**LOC100784482 – Rhodanese domain-containing protein in Glycine max**

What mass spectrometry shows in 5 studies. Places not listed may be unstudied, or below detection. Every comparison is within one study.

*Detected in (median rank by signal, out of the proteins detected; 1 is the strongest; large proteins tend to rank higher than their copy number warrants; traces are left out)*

• leaf [no. 440 of 1800 (4 studies, 300 to 830)]
• leaf (Glycine max with Tetranychus urticae) [no. 420 of 840 (1 study)]
• root [no. 3100 of 5500 (1 study)]